NCU07554, Structural maintenance of chromosomes protein in Neurospora crassa

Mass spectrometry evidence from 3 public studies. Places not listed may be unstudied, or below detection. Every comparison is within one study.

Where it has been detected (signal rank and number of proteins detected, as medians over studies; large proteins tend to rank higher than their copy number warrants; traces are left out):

mycelium [no. 500 of 3600 (1 study)]
conidia [no. 850 of 3600 (1 study)]
cultured cells [no. 1800 of 3200 (2 studies, 1300 to 2300)]